**Pyruvate, phosphate dikinase (ppdK), Clostridioides difficile**

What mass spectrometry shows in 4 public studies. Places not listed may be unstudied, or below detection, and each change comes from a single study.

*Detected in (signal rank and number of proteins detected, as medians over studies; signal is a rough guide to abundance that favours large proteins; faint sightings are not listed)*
spores — rank 21 of 1100 (1 study)
cultured cells (Clostridioides difficile with Agathobacter rectalis) — rank 50 of 1700 (1 study)
cultured cells — rank 490 of 1600 (3 studies, 160 to 620)

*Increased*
Clostridioides difficile 630 grown anaerobically in mGAM medium | co-culture with Agathobacter rectalis vs mono-culture | 3.2-fold (n=4)